# Goblet cells versus stem cells in human colon organoids grown in vitro

Human colon organoids are epithelial cultures derived from adult intestinal stem cells. Goblet cells, the mucus-secreting cells of the colon, and stem cells were identified in organoid sections by AI-guided image classification. Each population was laser-microdissected and compared by mass spectrometry.

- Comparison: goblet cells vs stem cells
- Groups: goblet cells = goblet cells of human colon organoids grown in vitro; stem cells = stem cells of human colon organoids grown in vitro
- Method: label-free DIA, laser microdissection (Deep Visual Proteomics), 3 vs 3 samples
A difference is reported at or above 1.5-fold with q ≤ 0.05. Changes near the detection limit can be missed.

Of 7349 proteins compared, 153 were higher and 38 lower in “goblet cells” than in “stem cells”.

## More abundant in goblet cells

| symbol | accession | description | factor | replicates agreeing |
| --- | --- | --- | --- | --- |
| CEACAM1 | P13688 | Cell adhesion molecule CEACAM1 | 5.5-fold | 3/3 |
| ZG16 | O60844 | Zymogen granule membrane protein 16 | 4.9-fold | 3/3 |
| MUC2 | Q02817 | Mucin-2 | 4.5-fold | 3/3 |
| BCAS1 | O75363 | Breast carcinoma-amplified sequence 1 | 4.5-fold | 3/3 |
| CLCA4 | Q14CN2 | Calcium-activated chloride channel regulator 4 | 4.3-fold | 3/3 |
| REG4 | Q9BYZ8 | Regenerating islet-derived protein 4 | 4.2-fold | 3/3 |
| ITLN1 | Q8WWA0 | Intelectin-1 | 4.1-fold | 3/3 |
| CLCA1 | A8K7I4 | Calcium-activated chloride channel regulator 1 | 3.8-fold | 3/3 |
| R3HDM1 | Q15032 | R3H domain-containing protein 1 | 3.7-fold | 2/2 |
| CEACAM5 | P06731 | Cell adhesion molecule CEACAM5 | 3.7-fold | 3/3 |
| SLC11A2 | P49281 | Natural resistance-associated macrophage protein 2 | 3.6-fold | 3/3 |
| KLK1 | P06870 | Kallikrein-1 | 3.5-fold | 3/3 |
| FCGBP | Q9Y6R7 | IgGFc-binding protein | 3.5-fold | 3/3 |
| REP15 | Q6BDI9 | Rab15 effector protein | 3.3-fold | 3/3 |
| CD99L2 | Q8TCZ2 | CD99 antigen-like protein 2 | 3.2-fold | 2/2 |
| DMBT1 | Q9UGM3 | Scavenger receptor cysteine-rich domain-containing protein DMBT1 | 3.1-fold | 3/3 |
| TMEM92 | Q6UXU6 | Transmembrane protein 92 | 3-fold | 3/3 |
| SDCBP2 | Q9H190 | Syntenin-2 | 3-fold | 3/3 |
| ARHGDIB | P52566 | Rho GDP-dissociation inhibitor 2 | 2.8-fold | 3/3 |
| KRT20 | P35900 | Keratin, type I cytoskeletal 20 | 2.7-fold | 3/3 |
| QSOX1 | O00391 | Sulfhydryl oxidase 1 | 2.7-fold | 3/3 |
| S100P | P25815 | Protein S100-P | 2.6-fold | 3/3 |
| ST6GALNAC1 | Q9NSC7 | Alpha-N-acetylgalactosaminide alpha-2,6-sialyltransferase 1 | 2.6-fold | 3/3 |
| ADH1B | P00325 | All-trans-retinol dehydrogenase [NAD(+)] ADH1B | 2.6-fold | 2/2 |
| AKR1B10 | O60218 | Aldo-keto reductase family 1 member B10 | 2.6-fold | 3/3 |
| MUC13 | Q9H3R2 | Mucin-13 | 2.5-fold | 3/3 |
| FANCG | O15287 | Fanconi anemia group G protein | 2.5-fold | 3/3 |
| SULT1A3/SULT1A4 | P0DMM9 | Sulfotransferase 1A3 | 2.5-fold | 3/3 |
| SLC6A8 | P48029 | Sodium- and chloride-dependent creatine transporter 1 | 2.5-fold | 3/3 |
| MUC1 | P15941 | Mucin-1 | 2.4-fold | 3/3 |
| SCIN | Q9Y6U3 | Scinderin | 2.4-fold | 3/3 |
| CAPN9 | O14815 | Calpain-9 | 2.4-fold | 3/3 |
| NDRG1 | Q92597 | Protein NDRG1 | 2.3-fold | 3/3 |
| SMPD3 | Q9NY59 | Sphingomyelin phosphodiesterase 3 | 2.3-fold | 3/3 |
| OAF | Q86UD1 | Out at first protein homolog | 2.3-fold | 3/3 |
| RAB27A | P51159 | Ras-related protein Rab-27A | 2.3-fold | 3/3 |
| IGFBP2 | P18065 | Insulin-like growth factor-binding protein 2 | 2.2-fold | 3/3 |
| FABP1 | P07148 | Fatty acid-binding protein, liver | 2.2-fold | 3/3 |
| KLK10 | O43240 | Kallikrein-10 | 2.2-fold | 3/3 |
| MLPH | Q9BV36 | Melanophilin | 2.2-fold | 3/3 |
| FAM3D | Q96BQ1 | Protein FAM3D | 2.2-fold | 3/3 |
| CKB | P12277 | Creatine kinase B-type | 2.2-fold | 3/3 |
| MAN1A1 | P33908 | Mannosyl-oligosaccharide 1,2-alpha-mannosidase IA | 2.2-fold | 3/3 |
| IQGAP2 | Q13576 | Ras GTPase-activating-like protein IQGAP2 | 2.1-fold | 3/3 |
| SLC35A3 | Q9Y2D2 | UDP-N-acetylglucosamine transporter | 2.1-fold | 3/3 |
| OLFM4 | Q6UX06 | Olfactomedin-4 | 2.1-fold | 3/3 |
| CES2 | O00748 | Cocaine esterase | 2.1-fold | 3/3 |
| SERPINB7 | O75635 | Serpin B7 | 2.1-fold | 3/3 |
| HSD17B2 | P37059 | 17-beta-hydroxysteroid dehydrogenase type 2 | 2.1-fold | 3/3 |
| LYZ | P61626 | Lysozyme C | 2.1-fold | 3/3 |
| CA2 | P00918 | Carbonic anhydrase 2 | 2.1-fold | 3/3 |
| RARRES1 | P49788 | Retinoic acid receptor responder protein 1 | 2.1-fold | 3/3 |
| MUC5B | Q9HC84 | Mucin-5B | 2-fold | 3/3 |
| STBD1 | O95210 | Starch-binding domain-containing protein 1 | 2-fold | 3/3 |
| COL17A1 | Q9UMD9 | Collagen alpha-1(XVII) chain | 2-fold | 3/3 |
| NMES1 | Q9C002 | Normal mucosa of esophagus-specific gene 1 protein | 2-fold | 3/3 |
| SULT1B1 | O43704 | Sulfotransferase 1B1 | 2-fold | 3/3 |
| TMEM45B | Q96B21 | Transmembrane protein 45B | 2-fold | 3/3 |
| AKAP7 | O43687 | A-kinase anchor protein 7 isoforms alpha and beta | 2-fold | 3/3 |
| PIGR | P01833 | Polymeric immunoglobulin receptor | 2-fold | 3/3 |
| RHOF | Q9HBH0 | Rho-related GTP-binding protein RhoF | 2-fold | 3/3 |
| APOBR | Q0VD83 | Apolipoprotein B receptor | 2-fold | 3/3 |
| B2M | P61769 | Beta-2-microglobulin | 2-fold | 3/3 |
| GUCA2A | Q02747 | Guanylin | 2-fold | 3/3 |
| ACSS2 | Q9NR19 | Acetyl-coenzyme A synthetase, cytoplasmic | 1.9-fold | 3/3 |
| CST3 | P01034 | Cystatin-C | 1.9-fold | 3/3 |
| LGALS3BP | Q08380 | Galectin-3-binding protein | 1.9-fold | 3/3 |
| PLOD2 | O00469 | Procollagen-lysine,2-oxoglutarate 5-dioxygenase 2 | 1.9-fold | 3/3 |
| RAB39A | Q14964 | Ras-related protein Rab-39A | 1.9-fold | 2/2 |
| B3GNT6 | Q6ZMB0 | Acetylgalactosaminyl-O-glycosyl-glycoprotein beta-1,3-N-acetylglucosaminyltransferase | 1.9-fold | 3/3 |
| ADH1C | P00326 | Alcohol dehydrogenase 1C | 1.9-fold | 3/3 |
| ASS1 | P00966 | Argininosuccinate synthase | 1.9-fold | 3/3 |
| CRB3 | Q9BUF7 | Protein crumbs homolog 3 | 1.9-fold | 3/3 |
| ANXA13 | P27216 | Annexin A13 | 1.9-fold | 3/3 |
| ACP3 | P15309 | Prostatic acid phosphatase | 1.8-fold | 3/3 |
| HSD11B2 | P80365 | 11-beta-hydroxysteroid dehydrogenase type 2 | 1.8-fold | 3/3 |
| RHOBTB3 | O94955 | Rho-related BTB domain-containing protein 3 | 1.8-fold | 3/3 |
| GPRC5C | Q9NQ84 | G-protein coupled receptor family C group 5 member C | 1.8-fold | 3/3 |
| PADI2 | Q9Y2J8 | Protein-arginine deiminase type-2 | 1.8-fold | 3/3 |
| SCGB1D2 | O95969 | Secretoglobin family 1D member 2 | 1.8-fold | 3/3 |
| SLC16A3 | O15427 | Monocarboxylate transporter 4 | 1.8-fold | 3/3 |
| CORO2A | Q92828 | Coronin-2A | 1.8-fold | 3/3 |
| ERO1A | Q96HE7 | ERO1-like protein alpha | 1.8-fold | 3/3 |
| HEPH | Q9BQS7 | Hephaestin | 1.8-fold | 3/3 |
| PTPRH | Q9HD43 | Receptor-type tyrosine-protein phosphatase H | 1.8-fold | 3/3 |
| P4HA2 | O15460 | Prolyl 4-hydroxylase subunit alpha-2 | 1.8-fold | 3/3 |
| CTSS | P25774 | Cathepsin S | 1.8-fold | 3/3 |
| NFIL3 | Q16649 | Nuclear factor interleukin-3-regulated protein | 1.8-fold | 3/3 |
| CDHR1 | Q96JP9 | Cadherin-related family member 1 | 1.8-fold | 3/3 |
| AOC1 | P19801 | Diamine oxidase [copper-containing] | 1.8-fold | 3/3 |
| MSMO1 | Q15800 | Methylsterol monooxygenase 1 | 1.8-fold | 3/3 |
| SLC44A4 | Q53GD3 | Choline transporter-like protein 4 | 1.7-fold | 3/3 |
| ASB15 | Q8WXK1 | Ankyrin repeat and SOCS box protein 15 | 1.7-fold | 3/3 |
| BCL2L15 | Q5TBC7 | Bcl-2-like protein 15 | 1.7-fold | 3/3 |
| EIF4EBP2 | Q13542 | Eukaryotic translation initiation factor 4E-binding protein 2 | 1.7-fold | 3/3 |
| GGT1 | P19440 | Glutathione hydrolase 1 proenzyme | 1.7-fold | 3/3 |
| QPCT | Q16769 | Glutaminyl-peptide cyclotransferase | 1.7-fold | 3/3 |
| MYO15B | Q96JP2 | Unconventional myosin-XVB | 1.7-fold | 3/3 |
| SEC24D | O94855 | Protein transport protein Sec24D | 1.7-fold | 3/3 |
| CRACR2A | Q9BSW2 | EF-hand calcium-binding domain-containing protein 4B | 1.7-fold | 3/3 |
| RAB3D | O95716 | Ras-related protein Rab-3D | 1.7-fold | 3/3 |
| ALDOC | P09972 | Fructose-bisphosphate aldolase C | 1.7-fold | 3/3 |
| GPRC5A | Q8NFJ5 | Retinoic acid-induced protein 3 | 1.7-fold | 3/3 |
| VILL | O15195 | Villin-like protein | 1.7-fold | 3/3 |
| MVD | P53602 | Diphosphomevalonate decarboxylase | 1.7-fold | 3/3 |
| TMC5 | Q6UXY8 | Transmembrane channel-like protein 5 | 1.6-fold | 3/3 |
| P4HA1 | P13674 | Prolyl 4-hydroxylase subunit alpha-1 | 1.6-fold | 3/3 |
| PRPH | P41219 | Peripherin | 1.6-fold | 3/3 |
| SC5D | O75845 | Lathosterol oxidase | 1.6-fold | 3/3 |
| CPEB2 | Q7Z5Q1 | Cytoplasmic polyadenylation element-binding protein 2 | 1.6-fold | 3/3 |
| ASL | P04424 | Argininosuccinate lyase | 1.6-fold | 3/3 |
| TGFBI | Q15582 | Transforming growth factor-beta-induced protein ig-h3 | 1.6-fold | 3/3 |
| GUCY2C | P25092 | Guanylyl cyclase C | 1.6-fold | 3/3 |
| SYTL2 | Q9HCH5 | Synaptotagmin-like protein 2 | 1.6-fold | 3/3 |
| LGALS3 | P17931 | Galectin-3 | 1.6-fold | 3/3 |
| CPE | P16870 | Carboxypeptidase E | 1.6-fold | 3/3 |
| SYTL4 | Q96C24 | Synaptotagmin-like protein 4 | 1.6-fold | 3/3 |
| SLC67A1 | Q96BI1 | Solute carrier family 67 member A1 | 1.6-fold | 3/3 |
| LGALS4 | P56470 | Galectin-4 | 1.6-fold | 3/3 |
| AGR3 | Q8TD06 | Anterior gradient protein 3 | 1.6-fold | 3/3 |
| SMPDL3B | Q92485 | Acid sphingomyelinase-like phosphodiesterase 3b | 1.6-fold | 3/3 |
| TIMP1 | P01033 | Metalloproteinase inhibitor 1 | 1.6-fold | 3/3 |
| B4GALT4 | O60513 | Beta-1,4-galactosyltransferase 4 | 1.6-fold | 3/3 |
| MVP | Q14764 | Major vault protein | 1.6-fold | 3/3 |
| AGR2 | O95994 | Anterior gradient protein 2 homolog | 1.6-fold | 3/3 |
| MYH14 | Q7Z406 | Myosin-14 | 1.6-fold | 3/3 |
| GFPT1 | Q06210 | Glutamine--fructose-6-phosphate aminotransferase [isomerizing] 1 | 1.6-fold | 3/3 |
| EPS8 | Q12929 | Epidermal growth factor receptor kinase substrate 8 | 1.6-fold | 3/3 |
| ZDHHC3 | Q9NYG2 | Palmitoyltransferase ZDHHC3 | 1.6-fold | 3/3 |
| FAM114A1 | Q8IWE2 | Protein NOXP20 | 1.6-fold | 3/3 |
| FUT6 | P51993 | 4-galactosyl-N-acetylglucosaminide 3-alpha-L-fucosyltransferase FUT6 | 1.6-fold | 3/3 |
| TPM2 | P07951 | Tropomyosin beta chain | 1.6-fold | 3/3 |
| SQLE | Q14534 | Squalene monooxygenase | 1.6-fold | 3/3 |
| S100A6 | P06703 | Protein S100-A6 | 1.5-fold | 3/3 |
| CNNM4 | Q6P4Q7 | Metal transporter CNNM4 | 1.5-fold | 3/3 |
| EPS8L3 | Q8TE67 | Epidermal growth factor receptor kinase substrate 8-like protein 3 | 1.5-fold | 3/3 |
| PBLD | P30039 | Phenazine biosynthesis-like domain-containing protein | 1.5-fold | 3/3 |
| BLVRB | P30043 | Flavin reductase (NADPH) | 1.5-fold | 3/3 |
| PXMP2 | Q9NR77 | Peroxisomal membrane protein 2 | 1.5-fold | 3/3 |
| CYSTM1 | Q9H1C7 | Cysteine-rich and transmembrane domain-containing protein 1 | 1.5-fold | 3/3 |
| MYH16 | Q9H6N6 | Putative uncharacterized protein MYH16 | 1.5-fold | 3/3 |
| EHHADH | Q08426 | Peroxisomal bifunctional enzyme | 1.5-fold | 3/3 |
| GALNT3 | Q14435 | Polypeptide N-acetylgalactosaminyltransferase 3 | 1.5-fold | 3/3 |
| GPA33 | Q99795 | Cell surface A33 antigen | 1.5-fold | 3/3 |
| CEP85 | Q6P2H3 | Centrosomal protein of 85 kDa | 1.5-fold | 3/3 |
| ENTPD5 | O75356 | Nucleoside diphosphate phosphatase ENTPD5 | 1.5-fold | 3/3 |
| PLS1 | Q14651 | Plastin-1 | 1.5-fold | 3/3 |
| TPRN | Q4KMQ1 | Taperin | 1.5-fold | 3/3 |
| PRSS8 | Q16651 | Prostasin | 1.5-fold | 3/3 |
| MAPK3 | P27361 | Mitogen-activated protein kinase 3 | 1.5-fold | 3/3 |
| GALNT5 | Q7Z7M9 | Polypeptide N-acetylgalactosaminyltransferase 5 | 1.5-fold | 3/3 |
| CLMN | Q96JQ2 | Calmin | 1.5-fold | 3/3 |
| DPP4 | P27487 | Dipeptidyl peptidase 4 | 1.5-fold | 3/3 |

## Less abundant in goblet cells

| gene name | accession | name | factor | replicates agreeing |
| --- | --- | --- | --- | --- |
| MSN | P26038 | Moesin | 5.5-fold | 3/3 |
| SYNJ1 | O43426 | Synaptojanin-1 | 4.9-fold | 3/3 |
| RBKS | Q9H477 | Ribokinase | 4.3-fold | 2/2 |
| CSPG4 | Q6UVK1 | Chondroitin sulfate proteoglycan 4 | 3.8-fold | 2/2 |
| BTD | P43251 | Biotinidase | 3.4-fold | 3/3 |
| MUC5AC | P98088 | Mucin-5AC | 2.8-fold | 3/3 |
| LPXN | O60711 | Leupaxin | 2.1-fold | 3/3 |
| PDK4 | Q16654 | [Pyruvate dehydrogenase (acetyl-transferring)] kinase isozyme 4, mitochondrial | 2.1-fold | 3/3 |
| ANXA6 | P08133 | Annexin A6 | 2.1-fold | 3/3 |
| MAOB | P27338 | Amine oxidase [flavin-containing] B | 2.1-fold | 3/3 |
| TUBB2B | Q9BVA1 | Tubulin beta-2B chain | 2.1-fold | 3/3 |
| PCMTD2 | Q9NV79 | Protein-L-isoaspartate O-methyltransferase domain-containing protein 2 | 2-fold | 3/3 |
| SDC3 | O75056 | Syndecan-3 | 1.9-fold | 3/3 |
| PTK7 | Q13308 | Inactive tyrosine-protein kinase 7 | 1.8-fold | 3/3 |
| MUTYH | Q9UIF7 | Adenine DNA glycosylase | 1.7-fold | 3/3 |
| ROR1 | Q01973 | Inactive tyrosine-protein kinase transmembrane receptor ROR1 | 1.7-fold | 3/3 |
| TSPYL1 | Q9H0U9 | Testis-specific Y-encoded-like protein 1 | 1.7-fold | 3/3 |
| GDAP1 | Q8TB36 | Ganglioside-induced differentiation-associated protein 1 | 1.7-fold | 3/3 |
| FSCN1 | Q16658 | Fascin | 1.7-fold | 3/3 |
| ATAD2B | Q9ULI0 | ATPase family AAA domain-containing protein 2B | 1.6-fold | 3/3 |
| MEN1 | O00255 | Menin | 1.6-fold | 3/3 |
| AQP5 | P55064 | Aquaporin-5 | 1.6-fold | 3/3 |
| EFCAB6 | Q5THR3 | EF-hand calcium-binding domain-containing protein 6 | 1.6-fold | 3/3 |
| RUNX1 | Q01196 | Runt-related transcription factor 1 | 1.6-fold | 3/3 |
| WFS1 | O76024 | Wolframin | 1.6-fold | 3/3 |
| DBN1 | Q16643 | Drebrin | 1.6-fold | 3/3 |
| PHLDA1 | Q8WV24 | Pleckstrin homology-like domain family A member 1 | 1.6-fold | 3/3 |
| CORO1A | P31146 | Coronin-1A | 1.6-fold | 3/3 |
| LGR5 | O75473 | Leucine-rich repeat-containing G-protein coupled receptor 5 | 1.6-fold | 3/3 |
| GLDC | P23378 | Glycine dehydrogenase (decarboxylating), mitochondrial | 1.6-fold | 3/3 |
| CDKN2AIPNL | Q96HQ2 | CDKN2AIP N-terminal-like protein | 1.6-fold | 3/3 |
| FGD3 | Q5JSP0 | FYVE, RhoGEF and PH domain-containing protein 3 | 1.6-fold | 3/3 |
| CYP4X1 | Q8N118 | Cytochrome P450 4X1 | 1.5-fold | 3/3 |
| TRIM29 | Q14134 | Tripartite motif-containing protein 29 | 1.5-fold | 3/3 |
| TP53BP1 | Q12888 | TP53-binding protein 1 | 1.5-fold | 3/3 |
| INTS8 | Q75QN2 | Integrator complex subunit 8 | 1.5-fold | 3/3 |
| MBD3 | O95983 | Methyl-CpG-binding domain protein 3 | 1.5-fold | 3/3 |
| SMOC2 | Q9H3U7 | SPARC-related modular calcium-binding protein 2 | 1.5-fold | 3/3 |

Goblet-cell secretory products, including MUC2, ZG16, CLCA1, CLCA4, REG4, ITLN1, FCGBP and DMBT1, are higher in goblet cells, while LGR5 and other stem-associated proteins are lower. Several general differentiation markers such as KRT20 and CEACAM5 also rise, so part of this difference reflects maturation shared with other differentiated cells rather than goblet identity alone.